== LOC102149234 (Adenylyl cyclase-associated protein) in Equus caballus [A0A3Q2H9I9] ==

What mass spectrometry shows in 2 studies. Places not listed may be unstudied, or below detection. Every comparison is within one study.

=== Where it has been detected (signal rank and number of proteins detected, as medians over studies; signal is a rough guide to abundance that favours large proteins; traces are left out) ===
common digital extensor tendon	#560 of 3800 (1 study)
deep digital flexor tendon	#630 of 3900 (1 study)
superficial digital flexor tendon	#700 of 4600 (1 study)
articular cartilage	#1000 of 3000 (1 study)